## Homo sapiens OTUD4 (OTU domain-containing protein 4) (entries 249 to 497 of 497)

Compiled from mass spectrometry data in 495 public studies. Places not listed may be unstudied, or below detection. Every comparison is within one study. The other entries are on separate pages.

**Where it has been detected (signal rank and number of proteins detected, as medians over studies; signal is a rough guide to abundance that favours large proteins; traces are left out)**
- Calu-3 cells	no. 4300 of 7400 (1 study)
- HFF-1 cells	no. 4200 of 7200 (2 studies, 3600 to 4900)
- A2780 cells	no. 4300 of 7600 (2 studies, 4300 to 4400)
- kidney endothelial cells	no. 4600 of 8500 (1 study)
- MM6 cells	no. 3800 of 5900 (1 study)
- SU.86.86 cells	no. 4400 of 7900 (1 study)
- SK-MEL-147 cells	no. 4400 of 8000 (1 study)
- H460 cells	no. 4000 of 6500 (1 study)
- SW620 cells	no. 4300 of 7300 (2 studies, 3800 to 4800)
- lentoid bodies	no. 4700 of 8700 (1 study)
- skin tumor	no. 4000 of 6500 (1 study)
- NB4 cells	no. 3900 of 6000 (1 study)
- 22Rv1 cells	no. 3600 of 5200 (5 studies, 2300 to 4200)
- A549 cells (Homo sapiens with Influenza B virus)	no. 3700 of 5300 (1 study)
- NB1 cells	no. 4600 of 8300 (2 studies, 3900 to 5200)
- Ramos cells	no. 4100 of 6700 (2 studies, 4100 to 4200)
- A431 cells	no. 4500 of 8000 (2 studies, 4200 to 4800)
- cerebral organoids	no. 4400 of 7500 (3 studies, 4000 to 4700)
- pluripotent stem cells	no. 3800 of 5600 (1 study)
- ML-2 cells	no. 3900 of 5800 (1 study)
- HEL92.1.7 cells	no. 3900 of 5800 (1 study)
- RS4;11 cells	no. 3900 of 5800 (1 study)
- LP-1 cells	no. 4600 of 8100 (1 study)
- Ishikawa cells	no. 4200 of 6800 (1 study)
- OPM-2 cells	no. 4600 of 8100 (1 study)
- A549-ACE2 cells (Homo sapiens with Severe acute respiratory syndrome-related coronavirus)	no. 3800 of 5700 (1 study)
- blood outgrowth endothelial cells	no. 4600 of 8300 (1 study)
- leukemic stem/progenitor cells	no. 4500 of 7800 (1 study)
- A549 cells (Homo sapiens with Human adenovirus C serotype 5)	no. 3800 of 5600 (1 study)
- LS174T cells	no. 4000 of 6000 (1 study)
- lung endothelial cells	no. 4700 of 8500 (1 study)
- LPS141 cells	no. 4200 of 6600 (1 study)
- TT cells	no. 4600 of 8100 (1 study)
- IMR-90 cells	no. 4500 of 7500 (1 study)
- cultured adipocytes	no. 4000 of 6000 (1 study)
- MEG-01 cells	no. 4400 of 7300 (2 studies, 4200 to 4600)
- HUVEC	no. 4800 of 8500 (3 studies, 3000 to 4900)
- liver endothelial cells	no. 4800 of 8400 (1 study)
- AC16 cells	no. 4200 of 6500 (2 studies)
- patient-derived tumoroids	no. 4200 of 6600 (1 study)
- cardiac organoids	no. 4200 of 6600 (1 study)
- A549-ACE2 cells	no. 4100 of 6000 (2 studies, 3900 to 4200)
- aortic endothelial cells	no. 4900 of 8600 (1 study)
- cultured cancer cells	no. 4800 of 8300 (1 study)
- brain endothelial cells	no. 4900 of 8500 (1 study)
- Caco-2 cells	no. 4400 of 7100 (2 studies, 4100 to 4700)
- peripheral blood leukemia cells	no. 4000 of 5800 (1 study)
- iPSC-derived neuronal cells	no. 4600 of 7600 (1 study)
- metastatic pancreatic ductal adenocarcinoma tumor	no. 4400 of 7000 (1 study)
- OV231 cells	no. 4500 of 7200 (1 study)
- Flp-In 293 cells	no. 4600 of 7700 (1 study)
- cardiac endothelial cells	no. 4900 of 8400 (1 study)
- peripheral blood mononuclear cells	no. 4200 of 6300 (3 studies, 3700 to 4600)
- endothelial colony forming cells	no. 4800 of 8300 (1 study)
- midbrain organoids	no. 4200 of 6300 (1 study)
- prostate cancer cells	no. 5300 of 9600 (1 study)
- valve interstitial cells	no. 4700 of 7600 (1 study)
- WM239A cells	no. 4600 of 7200 (1 study)
- SK-MEL-2 cells	no. 4400 of 6600 (1 study)
- hepatic stellate cells	no. 4400 of 6400 (1 study)
- TEX cells	no. 4600 of 6800 (1 study)
- A549-hACE2 cells (Homo sapiens with Severe acute respiratory syndrome coronavirus 2)	no. 4600 of 6700 (1 study)
- Mast97 cells	no. 5300 of 8700 (1 study)
- KM12C cells	no. 4600 of 6800 (1 study)
- OVCAR-8 cells	no. 4600 of 6600 (1 study)
- SK-N-BE(2) cells	no. 5000 of 7600 (1 study)
- gastric cancer cell lines	no. 4900 of 7500 (1 study)
- kidney tubulointerstitium	no. 4700 of 6800 (1 study)
- melanoma	no. 4900 of 7400 (2 studies, 4700 to 5100)
- microglia	no. 4900 of 7200 (1 study)
- MAST109 cells	no. 5400 of 8700 (1 study)
- NCI-H2030 cells	no. 5100 of 7900 (1 study)
- KYSE-270 cells	no. 5400 of 8300 (1 study)
- HEK293 Flp-In cells	no. 5600 of 8400 (1 study)
- COR-L24 cells	no. 5600 of 8500 (1 study)
- mobilized peripheral blood CD34+ cells	no. 5600 of 8300 (1 study)
- iPSC-derived neural cells	no. 5600 of 8300 (1 study)
- KCNR cells	no. 5800 of 8700 (1 study)
- colorectal tumor	no. 6300 of 10000 (1 study)
- iPSC-derived macrophages	no. 6400 of 9100 (1 study)

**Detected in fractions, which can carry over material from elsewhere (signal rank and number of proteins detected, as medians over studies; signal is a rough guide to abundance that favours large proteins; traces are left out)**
- fibroblasts, organelles (Homo sapiens with Murine respirovirus)	no. 2000 of 6700 (1 study)

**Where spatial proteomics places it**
- nucleus	U2OS cells, NCI-H1975 cells, CFBE41o- cells

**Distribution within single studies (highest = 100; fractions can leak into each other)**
- OCI-AML2 cells 100, EOL-1 cells 85, MV4-11 cells 83, ME-1 cells 79, down to UT-7 cells 15
- A375 cells 100, RPMI-7951 cells 77, SH-4 cells 66, SK-MEL-1 cells 63, down to G-361 cells 42
- HLF cells 100, HLE cells 91, PH5CH hepatocytes 89, SNU-182 cells 67, down to SNU-387 cells 37
- BLM cells 100, LPS141 cells 87, SK-MEL-2 cells 81, NCI-H1975 cells 77, down to NCI-H2030 cells 43
- MIA PaCa-2 cells 100, HPAC cells 86, AsPC-1 cells 81, PANC-1 cells 67, down to Panc 10.05 cells 26
- PH5CH-LTm cells 100, PH5CM-LTb1 cells 98, HLF cells 74, HLE cells 67, down to SNU-387 cells 27
- NOMO-1 cells 100, K562 cells 57, MOLM-16 cells 44
- fractions of HEK293T cells: SEC61b-positive ER membrane vesicles 100, microsomes 32, whole 20

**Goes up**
- human A549 lung adenocarcinoma cells expressing ACE2 and H2B-mRFP, infected with SARS-CoV-2; MDM2 knockout vs non-targeting control, both infected with SARS-CoV-2: 2.7-fold (n=4)
- human stem cell-derived lung alveolar type II epithelial cells; nsp15 K290A EndoU mutant vs wild-type SARS-CoV-2 (72 h): 2.2-fold (n=3)
- colorectal cancer patient-derived organoid cells expanded in culture; interferon gamma (600 ng/ml, 48 h) vs DMSO vehicle control: 1.5-fold (n=3)
- FACS-sorted erythroid cells from in vitro differentiation of human CD34+ hematopoietic stem and progenitor cells; orthochromatic stage vs polychromatophilic stage: 1.5-fold (n=4)
- esophageal biopsies from humans; Barrett's esophagus vs normal esophagus: 5.4-fold (n=5)
- human HEK293T cells; 15 µM BI8626 (24 h) vs DMSO vehicle: quantified only in BI8626 (n=4)
- human HFF-1 foreskin fibroblasts; HCMV infection (48 h) vs mock, in ZAP knockout cells: 1.8-fold (n=4)
- human K029A melanoma cells; chronic BRAF-inhibitor resistant vs parental, both DMSO-treated: 2.1-fold (n=3)
- human K562 chronic myeloid leukemia cells and their imatinib-resistant derivative ImR; imatinib-resistant ImR vs parental K562, both drug-free: 1.4-fold (n=4)
- human KGN granulosa tumor cells; PUM2 siRNA vs non-targeting siRNA: 2-fold (n=3)
- immortalized human KM155C25 skeletal muscle satellite cells; differentiation day 3 (72 h) vs proliferating myoblasts (day -1): 1.3-fold (n=3)
- immortalized human KM155C25 skeletal muscle satellite cells; differentiation day 4 (96 h) vs proliferating myoblasts (day -1): 1.6-fold (n=3)
- human MDA-MB-231 breast cancer cells vs human MCF-10A breast epithelial cells; MDA-MB-231 triple-negative breast cancer cells vs non-tumorigenic MCF-10A cells: 2-fold (n=9)
- human MO3.13 oligodendroglial cell line; PMA (96 h) vs untreated: 2.8-fold (n=3)
- in vitro polarized macrophages derived from blood monocytes of healthy donors; M1 polarization (LPS + IFN-gamma) vs M2 polarization (IL-4 + IL-13): 1.7-fold (n=3)
- monocyte-derived myeloid cells from healthy human blood donors; CAF-induced MDSC vs immature dendritic cells: 2.1-fold (n=3)
- primary human myotubes differentiated in culture from skeletal muscle myoblasts in serum-free medium; day 10 vs day 1 of differentiation, without IGF1: 1.9-fold (n=4)
- primary human myotubes differentiated in culture from skeletal muscle myoblasts in serum-free medium; day 10 vs day 1 of differentiation, with IGF1: 1.8-fold (n=4)
- human NCI-H1944 lung adenocarcinoma cells; IFN-γ (48 h) vs no IFN-γ, both with negative control siRNA: 1.4-fold (n=3)
- human OE33 oesophageal adenocarcinoma cells; radioresistant OE33R vs parental radiosensitive OE33P: 1.7-fold (n=4)

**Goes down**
- human 22Rv1 prostate cancer cells vs human RWPE-1 benign prostate epithelial cells; 22Rv1 prostate cancer cells vs benign RWPE-1 cells, both in MEM: 2.8-fold (n=3)
- primary B cells isolated from human peripheral blood and cultured; EBV infection (7 days) vs uninfected: 1.3-fold (n=3)
- primary B cells isolated from human peripheral blood and cultured; EBV infection (14 days) vs uninfected: 1.4-fold (n=3)
- primary B cells isolated from human peripheral blood and cultured; EBV infection (28 days) vs uninfected: 1.7-fold (n=3)
- brain organoids derived from human induced pluripotent stem cells; prototypic OROV BeAn infection vs mock: 1.6-fold (n=3)
- 10-week cortical organoids differentiated from human induced pluripotent stem cells vs human induced pluripotent stem cells (UCLiOO017-A-1 line); cortical organoids (IDMA medium) vs undifferentiated iPSCs: 25-fold (n=3)
- human neocortex-derived neuroepithelial stem cell cultures; 120 days of differentiation vs undifferentiated stem cells: 1.6-fold (n=2)
- human HCC827 lung adenocarcinoma cells; gefitinib-resistant HCC827/GR vs parental HCC827: 2-fold (n=3)
- human HEK293T cells; MG132 vs DMSO in complete medium: 1.5-fold (n=4)
- human HEK293T cells; MG132 vs DMSO in cysteine-free medium: 1.6-fold (n=4)
- CD34-positive hematopoietic stem cells from mobilized peripheral blood of healthy donors, expanded in vitro; 14 days on 3D PDMS scaffolds vs day 0: 1.5-fold (n=4)
- induced hepatocytes differentiated from human iPSCs in culture vs human induced pluripotent stem cells; induced hepatocytes vs iPSCs, both control: 1.5-fold (n=5)
- human hiPSC-derived Ngn2-induced neurons vs human hiPSCs; Ngn2-induced neurons (18 days) vs hiPSCs: 1.8-fold (n=2)
- H9 human embryonic stem cells differentiating into induced neurons by NGN2 induction; day 1 vs day 0 of neuronal differentiation: 1.3-fold (n=2)
- H9 human embryonic stem cells differentiating into induced neurons by NGN2 induction; day 2 vs day 0 of neuronal differentiation: 1.7-fold (n=2)
- H9 human embryonic stem cells differentiating into induced neurons by NGN2 induction; day 4 vs day 0 of neuronal differentiation: 1.7-fold (n=2)
- H9 human embryonic stem cells differentiating into induced neurons by NGN2 induction; day 6 vs day 0 of neuronal differentiation: 2.1-fold (n=2); this study has 3 more such comparisons
- human iPSC-derived cells carrying doxycycline-inducible NGN2, cultured feeder-free; day 7 of neuronal induction vs undifferentiated iPSCs: 2.7-fold (n=3)
- human iPSC-derived cells carrying doxycycline-inducible NGN2, cultured feeder-free; day 14 of neuronal induction vs undifferentiated iPSCs: 3.3-fold (n=3)
- human KOLF2.1J iPSCs differentiated into neurons in culture; day 3 of neuronal differentiation vs undifferentiated iPSCs: 1.7-fold (n=5)
- human KOLF2.1J iPSCs differentiated into neurons in culture; day 7 of neuronal differentiation vs undifferentiated iPSCs: 2.4-fold (n=5)
- human KOLF2.1J iPSCs differentiated into neurons in culture; day 10 of neuronal differentiation vs undifferentiated iPSCs: 2.4-fold (n=5)
- human KOLF2.1J iPSCs differentiated into neurons in culture; day 14 of neuronal differentiation vs undifferentiated iPSCs: 1.9-fold (n=5); this study has 2 more such comparisons
- human NGN3-inducible iPSC-derived neurons (NGN3m line) differentiated in culture; day 3 vs day 0 of doxycycline-induced NGN3 differentiation: 1.6-fold (n=3)
- human NGN3-inducible iPSC-derived neurons (NGN3m line) differentiated in culture; day 5 vs day 0 of doxycycline-induced NGN3 differentiation: 3-fold (n=3)
- human NGN3-inducible iPSC-derived neurons (NGN3m line) differentiated in culture; day 5 vs day 3 of doxycycline-induced NGN3 differentiation: 1.8-fold (n=3)
- human iPSC-derived (KOLF2.1J) neurons differentiated for 21 days; HSV-1 (MOI 0.1, 5 days) vs mock infection: 1.9-fold (n=3)
- human Ff-I01 iPSCs differentiated into hepatocyte-like cells in 2D culture; day 7 of differentiation vs day 0 iPSCs: 1.6-fold (n=3)
- human Ff-I01 iPSCs differentiated into hepatocyte-like cells in 2D culture; day 9 of differentiation vs day 0 iPSCs: 1.6-fold (n=3)
- human Ff-I01 iPSCs differentiated into hepatocyte-like cells in 2D culture; day 11 of differentiation vs day 0 iPSCs: 1.8-fold (n=3)
- human Ff-I01 iPSCs differentiated into hepatocyte-like cells in 2D culture; day 13 of differentiation vs day 0 iPSCs: 2.2-fold (n=3); this study has 2 more such comparisons
- human jejunal enteroids derived from adult stem cells; apical-out suspension culture vs Matrigel culture, both in differentiation medium for 6 days: 2.2-fold (n=4)
- human LNCaP prostate cancer cells vs human RWPE-1 benign prostate epithelial cells; LNCaP prostate cancer cells vs benign RWPE-1 cells, both in MEM: 2.3-fold (n=3)
- human MCF-7 breast cancer cells FACS-sorted from 3D spheroids; co-culture with neural progenitor cells vs spheroids alone: 1.4-fold (n=4)
- human MCF7 breast cancer cells; STARD7 shRNA knockdown vs control shRNA: 1.9-fold (n=3)
- human MCF7 breast cancer cells; long-term estrogen-deprived (LTED) vs parental, both serum-starved and unstimulated: 1.7-fold (n=3)
- human MCF7 breast cancer cells; long-term estrogen-deprived (LTED) cells in their own estrogen-free medium vs parental cells in normal medium: 1.5-fold (n=3)
- human MCF7 breast cancer cells; long-term estrogen deprivation vs parental regular medium: 1.8-fold (n=3)
- human MHH-ES-1 Ewing sarcoma cells with doxycycline-inducible EWSR1-FLI1 shRNA; doxycycline-induced EWSR1-FLI1 knockdown vs untreated: 1.9-fold (n=3)
- human MOLM-14 acute myeloid leukemia cells; 100 nM crenolanib vs DMSO control: 1.5-fold (n=3)
- human ReNcell neural stem cells differentiated into neurons; day 8 vs day 0 of neuronal induction, 2D culture: 1.4-fold (n=2)
- human ReNcell neural stem cells differentiated into neurons; day 8 vs day 0 of neuronal induction, 3D culture: 1.4-fold (n=2)
- human ReNcell neural stem cells differentiated into neurons; day 18 vs day 0 of neuronal induction, 3D culture: 1.7-fold (n=2)
- human SW620 colorectal adenocarcinoma cells vs human SW480 colorectal adenocarcinoma cells; SW620 vs SW480 cells: 1.3-fold (n=3)
- undifferentiated human THP-1 monocytic cells; 20 nm ammonium gold nanoparticles (15 µg/mL, 24 h) vs untreated: 2.5-fold (n=3)
- tissue-engineered human veins; reconditioning with whole blood vs decellularized: 1.9-fold (n=15)

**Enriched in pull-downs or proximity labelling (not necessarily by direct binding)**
- PhastID proximity-labeling streptavidin pull-downs from human A549 cells; KRAS G12V PhastID pull-down vs no-bait control: 7.8-fold (n=3)
- streptavidin pull-downs of biotinylated ubiquitin probes from human cell lysate; Ub-ADPr probe pull-down vs Ub75 control probe, without H2O2: 22-fold (n=3)
- anti-EZH2 pull-downs from human DIPG007 diffuse midline glioma cells vs anti-IgG control pull-downs from human DIPG007 diffuse midline glioma cells; EZH2 pull-down vs IgG control: quantified only in EZH2 IP (n=3)
- lncRNA RAP-MS pull-downs from human foreskin fibroblasts lytically infected with HCMV Toledo; RNA1.2 sense probe vs antisense probe: quantified only in RNA1.2 sense (n=2)
- lncRNA RAP-MS pull-downs from human foreskin fibroblasts lytically infected with HCMV Toledo; RNA4.9 sense probe vs antisense probe: quantified only in RNA4.9 sense (n=2)
- anti-FLAG pull-downs from human HEK293 cells stably expressing FLAG-HA-tagged proteins; KAT6A wild-type pull-down vs GFP alone: 6.3-fold (n=2)
- anti-FLAG pull-downs from human HEK293 cells stably expressing FLAG-HA-tagged proteins; KAT6A WH1 KQ-AA mutant pull-down vs GFP alone: 7.9-fold (n=3)
- streptavidin pull-downs of biotinylated proteins from human HEK293 cells expressing split-TurboID constructs; RAB5C-SAMM50 split-TurboID vs SAMM50 C-terminal half alone, steady state: quantified only in RAB5C-SAMM50 split (n=3)
- streptavidin pull-downs of biotinylated proteins from human HEK293 DPP9 knockout Flp-In T-REx cells; HA-miniTurboID-DPP9 pull-down vs DPP9 knockout cells without bait: quantified only in mTB-DPP9 bait (n=3)
- streptavidin pull-downs of biotinylated proteins from human HEK293 Flp-In cells expressing TurboID-RNF10 vs streptavidin pull-downs of biotinylated proteins from human HEK293 Flp-In cells expressing TurboID-eGFP; TurboID-RNF10 (24 h) pull-down vs TurboID-eGFP (6 h induction) pull-down: 3.5-fold (n=3)
- streptavidin pull-downs from human HEK293T cells transiently expressing BirA* fusion proteins; BirA*-LSD1 pull-down vs BirA*-NLS: quantified only in LSD1 bait (n=3)
- streptavidin pull-downs from human HEK293T cells transiently expressing BirA* fusion proteins; HDAC1-BirA* pull-down vs BirA*-NLS: quantified only in HDAC1 bait (n=3)
- anti-GFP pull-downs from human HEK293T cells transiently expressing GFP-fusion proteins; GFP-TRIB3 pull-down vs GFP alone: 24-fold (n=3)
- anti-GFP pull-downs from human HEK293T cells transiently expressing GFP-fusion proteins; GFP-TRIB3 N-terminal deletion pull-down vs GFP alone: 15-fold (n=3)
- anti-GFP pull-downs from human HEK293T cells transiently expressing GFP-fusion proteins; GFP-TRIB3 C-terminal deletion pull-down vs GFP alone: 34-fold (n=3)
- streptavidin pull-downs of biotinylated proteins from human HEK293T cells expressing BirA fusions; BirA-SMN vs BirA alone: 5-fold (n=3)
- streptavidin pull-downs of APEX2-labelled proteins from doxycycline-induced human HEK293T cells expressing APEX2 fusion constructs; wild-type TTP-APEX2 pull-down vs GFP-APEX2 control: 2.2-fold (n=3)
- streptavidin pull-downs of biotinylated proteins from human HEK-293T cells transduced with lentiviral constructs; TurboID::SQSTM1 pull-down vs TurboID alone: 2.1-fold (n=4)
- streptavidin pull-downs of biotinylated proteins from human MRC-5/hTERT lung fibroblasts expressing TurboID fusions; IFNAR2-TurboID vs Lyn11-GFP-TurboID, no IFN-α2: quantified only in IFNAR2 0 min (n=3)
- streptavidin pull-downs of biotinylated proteins from human MRC-5/hTERT lung fibroblasts expressing TurboID fusions; IFNAR2-TurboID vs Lyn11-GFP-TurboID, both with IFN-α2 for 60 min: quantified only in IFNAR2 60 min (n=3)
- streptavidin pull-downs of biotinylated proteins from human MRC-5/hTERT lung fibroblasts expressing TurboID fusions; TYK2-TurboID vs TurboID-GFP-NES, no IFN-α2: 5.5-fold (n=3)
- streptavidin pull-downs of biotinylated proteins from human MRC-5/hTERT lung fibroblasts expressing TurboID fusions; TYK2-TurboID vs TurboID-GFP-NES, both with IFN-α2 for 20 min: 6-fold (n=3)
- streptavidin pull-downs of biotinylated proteins from human MRC-5/hTERT lung fibroblasts expressing TurboID fusions; TYK2-TurboID vs TurboID-GFP-NES, both with IFN-α2 for 120 min: 4.6-fold (n=3)
- anti-HA pull-downs from human SH-SY5Y neuroblastoma cell lysates; HA-Ub-PA probe pull-down vs no-probe control: quantified only in probe, DMSO (n=2)
- streptavidin pull-downs of APEX-biotinylated proteins from tetracycline-induced human U2OS cells under sodium arsenate stress; G3BP1-APEX vs NES-APEX pull-down, both with DMSO and arsenate stress: 2.6-fold (n=3)
- streptavidin pull-downs of biotinylated proteins from human U87-MG cells expressing doxycycline-induced MX2 constructs with TurboID; MX2-TurboID fusion vs TurboID released from MX2 (T2A control), no interferon: 2.9-fold (n=4)
- streptavidin pull-downs of biotinylated proteins from human U87-MG cells expressing doxycycline-induced MX2 constructs with TurboID; MX2-TurboID fusion vs TurboID released from MX2 (T2A control), both infected with HSV-1: 2.8-fold (n=4)

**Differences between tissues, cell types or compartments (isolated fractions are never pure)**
- Homo sapiens CD4+ T cells; nucleus vs cytosol, resting cells: 2.7-fold lower (n=3)
- Homo sapiens CD4+ T cells; membrane/organelle fraction vs cytosol, resting cells: 2.1-fold lower (n=3)
- laser-microdissected epithelial cells from human fallopian tube lesions and high-grade serous carcinoma; FOXJ1-positive vs FOXJ1-negative epithelium: 1.6-fold higher (n=25)
- Homo sapiens; foreskin fibroblasts vs H9 embryonic stem cells: 1.3-fold higher (n=3)
- human HEK293T cells expressing cleavable epitope-tagged SEC61b; microsomes vs cell lysate: 1.4-fold higher (n=3)
- Homo sapiens; HepG2 cells vs PH5CH hepatocytes: 1.7-fold lower (n=3)

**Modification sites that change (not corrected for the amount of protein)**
- S1006 phosphorylation (Q01804): human 5637 bladder cancer cells; hypoxia and glucose deprivation vs normoxia and glucose-replete: 1.6-fold lower (n=3)
- S1006 phosphorylation (Q01804): human ACHN kidney cancer cells with RICTOR shRNA vs human ACHN kidney cancer cells with scrambled shRNA; RICTOR shRNA vs scrambled shRNA, both not irradiated: 2.1-fold lower (n=4)
- S1006 phosphorylation (Q01804): human cardiac myocytes (HCM) in culture; 10% serum (10 min) vs untreated: 1.7-fold higher (n=4)
- S1006 phosphorylation (Q01804): human NCI-H358 lung cancer cells; MRTX1257 (24 h) vs DMSO: 1.5-fold lower (n=4)
- S1006 phosphorylation (Q01804): human foreskin fibroblast HFF-1 cells; monkeypox virus infection (24 h) vs mock: quantified only in MPXV 24 h (n=5)
- S1006 phosphorylation (Q01804): human Jurkat T cells; activation for 6 h vs unstimulated: 2.2-fold higher (n=3)
- S1006 phosphorylation (Q01804): human RPE1 epithelial cells; DYRK1B-SFB overexpression (doxycycline, 36 h) vs DYRK1B control line: 1.5-fold lower (n=2)
- S1006 phosphorylation (Q01804): human RPE-1 retinal pigment epithelial cells; DYRK1A(WT)-SFB overexpression vs parental: 1.4-fold lower (n=4)
- S1006 phosphorylation (Q01804): human RPE-1 retinal pigment epithelial cells; kinase-dead DYRK1A(K188R)-SFB vs wild-type DYRK1A-SFB overexpression: 1.4-fold higher (n=4)
- S1006 phosphorylation (Q01804): human skin-derived mast cells cultured from skin; SCF (8 min) vs untreated: 2.4-fold higher (n=3)
- S1006 phosphorylation (Q01804): human skin-derived mast cells cultured from skin; SCF (30 min) vs untreated: 4.9-fold higher (n=3)
- S1006 phosphorylation (Q01804): human skin-derived mast cells cultured from foreskin tissue; SCF (8 min) vs untreated: 2.4-fold higher (n=3)
- S1006 phosphorylation (Q01804): human skin-derived mast cells cultured from foreskin tissue; SCF (30 min) vs untreated: 4.9-fold higher (n=3)
- S1006 phosphorylation (Q01804): human SW-480 colorectal adenocarcinoma cells; LB-100 (4 µM, 12 h) vs untreated: 1.5-fold higher (n=4)
- S1006 phosphorylation (Q01804): human SW837 colorectal cancer cells; MRTX1257 (72 h) vs DMSO: 1.3-fold lower (n=4)
- S1006 phosphorylation (Q01804): CMAS knockout THP-1 macrophages stimulated with LPS; lipid-tethered Siglec-9 glycopolypeptide vs vehicle, both with LPS for 5 min: 1.8-fold higher (n=3)
- S1023 phosphorylation (Q01804): human A549 cells; HBSS starvation (1 h) vs fed DMEM: 1.6-fold higher (n=6)
- S1023 phosphorylation (Q01804): human ML-1 cells; 10% serum (10 min) vs untreated: 9.6-fold lower (n=4)
- S1023 phosphorylation (Q01804): human RPE1 epithelial cells; DYRK1B-SFB overexpression (doxycycline, 36 h) vs DYRK1B control line: 1.4-fold lower (n=2)
- S1023 phosphorylation (Q01804): human skin-derived mast cells cultured from skin; SCF (30 min) vs untreated: 1.6-fold lower (n=3)
- S1023 phosphorylation (Q01804): human skin-derived mast cells cultured from foreskin tissue; SCF (30 min) vs untreated: 1.6-fold lower (n=3)
- S1023 and/or S1024 phosphorylation (Q01804): human MM.1S multiple myeloma cells; z-VAD-FMK added to carfilzomib vs carfilzomib alone: 4.8-fold higher (n=3)
- S1023 and/or S1024 phosphorylation (Q01804): human retinal pigment epithelial cells; okadaic acid vs untreated: 1.3-fold lower (n=3)
- S1024 phosphorylation (Q01804): human ML-1 cells; 10% serum (10 min) vs untreated: 12-fold lower (n=4)
- S1024 phosphorylation (Q01804): human OVCAR5 ovarian cancer cells; cisplatin for 24 h vs untreated, V5 control cells: 1.8-fold higher (n=4)
- S1024 phosphorylation (Q01804): human OVCAR5 ovarian cancer cells; cisplatin for 24 h vs untreated, V5-CT45 cells: 3.3-fold higher (n=4)
- S1049 phosphorylation (Q01804): human RPE1 epithelial cells; DYRK1B-SFB overexpression (doxycycline, 36 h) vs DYRK1B control line: 1.5-fold higher (n=2)
- S349 phosphorylation (Q01804): human cardiac myocytes (HCM) in culture; 10% serum (10 min) vs untreated: 6-fold higher (n=4)
- S349 phosphorylation (Q01804): human DLD-1 cells; 10% serum (10 min) vs untreated: 15-fold higher (n=4)
- S349 phosphorylation (Q01804): human HepG2 cells; 10% serum (10 min) vs untreated: 56-fold higher (n=4)
- S349 phosphorylation (Q01804): human ML-1 cells; 10% serum (10 min) vs untreated: 21-fold higher (n=4)
- S416 phosphorylation (Q01804): human cardiac myocytes (HCM) in culture; 10% serum (10 min) vs untreated: 2.5-fold higher (n=4)
- S416 phosphorylation (Q01804): human OVCAR5 ovarian cancer cells; cisplatin for 24 h vs untreated, V5-CT45 cells: 1.7-fold lower (n=4)
- S416 phosphorylation (Q01804): differentiated human SGBS adipocytes at day 12 vs human SGBS preadipocytes; differentiated adipocytes (solvent) vs preadipocytes: 2.2-fold higher (n=4)
- S443 phosphorylation (Q01804): human OVCAR5 ovarian cancer cells; cisplatin for 24 h vs untreated, V5 control cells: 1.6-fold lower (n=4)
- S443 phosphorylation (Q01804): human OVCAR5 ovarian cancer cells; cisplatin for 24 h vs untreated, V5-CT45 cells: 2-fold lower (n=4)
- S443 phosphorylation (Q01804): human SW837 colorectal cancer cells; MRTX1257 (72 h) vs DMSO: 1.4-fold lower (n=4)
- S545 phosphorylation (Q01804): human PANC-1 pancreatic carcinoma cells; vvDD-IL2 vaccinia virus infection vs mock: 2.1-fold lower (n=4)
- S546 phosphorylation (Q01804): human MIA PaCa-2 pancreatic cancer cells; MRTX1257 (24 h) vs DMSO: 1.6-fold lower (n=4)
- S546 phosphorylation (Q01804): human ML-1 cells; 10% serum (10 min) vs untreated: 61-fold lower (n=4)
- S546 phosphorylation (Q01804): human SW837 colorectal cancer cells; MRTX1257 (24 h) vs DMSO: 1.7-fold lower (n=4)
- S557 phosphorylation (Q01804): human cardiac myocytes (HCM) in culture; 10% serum (10 min) vs untreated: 2.8-fold lower (n=4)
- S557 phosphorylation (Q01804): human DLD-1 cells; 10% serum (10 min) vs untreated: 2-fold lower (n=4)
- S557 phosphorylation (Q01804): human U251 glioblastoma cells; 10 µM L41 (72 h) vs untreated: 1.9-fold lower (n=4)
- S893 phosphorylation (Q01804): human HCT116 cells; Salmonella infection (30 min) vs uninfected: 5.3-fold higher (n=3)
- S893 phosphorylation (Q01804): human HCT116 cells; Salmonella infection (2 h) vs uninfected: 2.9-fold higher (n=3)
- S893 phosphorylation (Q01804): human HCT116 cells; Salmonella infection for 2 h vs 30 min: 1.8-fold lower (n=3)
- S893 phosphorylation (Q01804): human MIA PaCa-2 pancreatic cancer cells; MRTX1257 (24 h) vs DMSO: 1.5-fold lower (n=4)
- S893 phosphorylation (Q01804): human retinal pigment epithelial cells; USP7 inhibitor (2 h) vs untreated: 1.5-fold lower (n=3)
- S893 phosphorylation (Q01804): human retinal pigment epithelial cells; okadaic acid vs untreated: 1.6-fold higher (n=3)
- S893 phosphorylation (Q01804): human pluripotent stem cells differentiating into cerebral organoids; 8 days vs 0 min of differentiation: 1.8-fold lower (n=4)
- S893 phosphorylation (Q01804): human SW837 colorectal cancer cells; MRTX1257 (24 h) vs DMSO: 1.3-fold lower (n=4)
- S893 phosphorylation (Q01804): human SW837 colorectal cancer cells; MRTX1257 (72 h) vs DMSO: 2.4-fold lower (n=4)
- S905 phosphorylation (Q01804): human ML-1 cells; 10% serum (10 min) vs untreated: 17-fold higher (n=4)
- S905 phosphorylation (Q01804): human OVCAR5 ovarian cancer cells; cisplatin for 24 h vs untreated, V5-CT45 cells: quantified only in CT45 untreated (n=4)
- S922 phosphorylation (Q01804): human retinal pigment epithelial cells; okadaic acid vs untreated: 2.9-fold higher (n=3)
- S987 phosphorylation (Q01804): human BL-2 Burkitt lymphoma cells; 30 min anti-IgM stimulation vs unstimulated, both with DMSO solvent: 1.6-fold higher (n=2)
- Y284 phosphorylation (Q01804): human BL-2 Burkitt lymphoma cells; 30 min anti-IgM stimulation vs unstimulated, both with DMSO solvent: 1.9-fold higher (n=2)
- Y460 phosphorylation (Q01804): human BL-2 Burkitt lymphoma cells; 30 min anti-IgM stimulation vs unstimulated, both with DMSO solvent: 1.9-fold higher (n=2)